## Bicral, BRD4-interacting chromatin-remodeling complex-associated protein-like, Mus musculus

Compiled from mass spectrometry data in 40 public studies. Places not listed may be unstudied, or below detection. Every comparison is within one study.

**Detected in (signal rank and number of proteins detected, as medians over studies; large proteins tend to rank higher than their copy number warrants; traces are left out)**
* blood myeloid cells — no. 1100 of 6000 (1 study)
* pluripotent stem cells — no. 2200 of 7000 (1 study)
* embryonic stem cells — no. 2900 of 5700 (15 studies, middle half 2600 to 3400)
* microglia — no. 3500 of 6700 (4 studies, 1900 to 4700)
* CGR8 cells — no. 3300 of 6000 (1 study)
* retina — no. 4000 of 7700 (1 study)
* B cells — no. 4000 of 6000 (1 study)
* Th2 cells — no. 4500 of 7100 (1 study)
* hepatoma cells — no. 5000 of 8600 (1 study)
* CD8+ T cells — no. 4800 of 7700 (1 study)
* MIN6 cells — no. 5200 of 8300 (1 study)

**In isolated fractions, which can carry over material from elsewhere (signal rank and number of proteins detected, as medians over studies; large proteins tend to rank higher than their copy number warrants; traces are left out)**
* embryonic stem cells, nuclear extract — no. 880 of 3800 (1 study)
* pluripotent stem cells, chromatin — no. 1600 of 5600 (1 study)

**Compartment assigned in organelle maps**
* nuclear chromatin — E14TG2a cells
* chromatin — E14TG2a cells

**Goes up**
* primary B cells from mouse lymph nodes | MYCi361 vs untreated, both activated | 1.9x (n=3)
* EpCAM+ colonic epithelial cells sorted from distal colon of C57BL/6 mice | CRM12 C. rodentium-attached cells (6 dpi) vs uninfected | 1.5x (n=3)

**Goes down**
* primary B cells from mouse lymph nodes, activated in culture | LPS + IL-4 stimulation vs naive | 5x (n=3)
* primary B cells from mouse lymph nodes | activated vs naive | 4.1x (n=3)
* CD19+ B cells sorted from lymph nodes of adult C57BL/6 mice | LPS and IL-4 (24 h) vs naive | 4.4x (n=3)
* B cells purified from lymph nodes of adult C57BL/6 mice | anti-CD40 (40 h) vs naive | 3x (n=3)
* B cells purified from lymph nodes of adult C57BL/6 mice | anti-IgM (40 h) vs naive | 8.8x (n=3)
* B cells purified from lymph nodes of adult C57BL/6 mice | anti-IgM + anti-CD40 (40 h) vs naive | 8.2x (n=3)
* B cells purified from lymph nodes of adult C57BL/6 mice | anti-IgM + anti-CD40 + IL-4 (40 h) vs naive | 4.8x (n=3)
* primary CD4+ T cells from mice transduced with an empty vector | CD3/CD28 activation for 24 h vs non-stimulated, empty vector | 2.3x (n=4)
* primary CD4+ T cells from mice transduced with an empty vector | CD3/CD28 activation for 48 h vs non-stimulated, empty vector | 1.9x (n=4)
* mouse embryonic stem cells (E14TG2a) differentiated towards epiblast-like cells | 48 h of epiblast-like cell induction vs untreated | 3.1x (n=4)
* mouse embryonic stem cells (E14TG2a) differentiated towards epiblast-like cells | 72 h of epiblast-like cell induction vs untreated | 3.6x (n=4)
* epiblast-like cells differentiated for 48 h from mouse J1 embryonic stem cells vs naive mouse J1 embryonic stem cells cultured in 2i/LIF | epiblast-like cells (48 h differentiation) vs naive embryonic stem cells, both wild type | 9.1x (n=3)
* mouse embryonic stem cell-derived gastruloids | 48 h vs 0 h | quantified only in 0 h (n=3)
* mouse embryonic stem cell-derived gastruloids | 72 h vs 0 h | quantified only in 0 h (n=3)
* mouse embryonic stem cell-derived gastruloids | 96 h vs 0 h | quantified only in 0 h (n=3)
* mouse embryonic stem cell-derived gastruloids | 120 h vs 0 h | quantified only in 0 h (n=3)
* primary hepatocytes isolated from liver of adult male C57BL/6NTac mice and 2D-cultured vs liver of adult male C57BL/6NTac mice | 24 h 2D culture of primary hepatocytes vs whole liver | quantified only in Liver (n=8)

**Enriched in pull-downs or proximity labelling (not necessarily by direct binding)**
* streptavidin pull-downs of nuclear lysates from mouse embryonic stem cells expressing BASU-tagged constructs | TAF3 reader-BASU pull-down vs nuclear BASU alone | 4.2x (n=4)
* streptavidin pull-downs from mouse embryonic stem cells expressing a p300 proximity-labelling fusion | biotin-labelled p300 proximity pull-down vs no-biotin control | quantified only in Plus biotin (n=6)
* anti-mAID pull-downs from nuclear extracts of mouse embryonic stem cells with endogenous BRD2-mAID-V5 | BRD2 (anti-mAID) pull-down vs IgG control | quantified only in BRD2 pull-down (n=3)

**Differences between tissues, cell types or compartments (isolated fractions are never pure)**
* mouse neural stem cells | nucleus vs whole cell input | 3.7x higher (n=4)

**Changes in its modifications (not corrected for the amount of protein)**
* S1037 phosphorylation (Q8CHH5): mouse embryonic stem cells grown in SILAC medium | etoposide (0.5 µM, 4 h) vs untreated | 1.7x higher (n=2)
* S621 phosphorylation (Q8CHH5): ULK1/ULK2 double knockout mouse embryonic fibroblasts | HBSS starvation (1 h) vs fed DMEM, in ULK1-re-expressing cells | 1.7x lower (n=5)
* S673 phosphorylation (Q8CHH5): mouse 3T3-L1 adipocytes differentiated in culture | dexamethasone vs untreated, both unstimulated | 2.4x higher (n=4)
* S683 phosphorylation (Q8CHH5): mouse 3T3-L1 adipocytes differentiated in culture | TNF vs untreated, both insulin-stimulated | 2.7x higher (n=4)
* S939 phosphorylation (Q8CHH5): mouse 3T3-L1 adipocytes differentiated in culture | insulin (100 nM, 10 min) vs no insulin, in control cells | quantified only in control insulin (n=6)
* S939 phosphorylation (Q8CHH5): mouse 3T3-L1 adipocytes differentiated in culture | TNF vs untreated, both insulin-stimulated | 1.7x lower (n=4)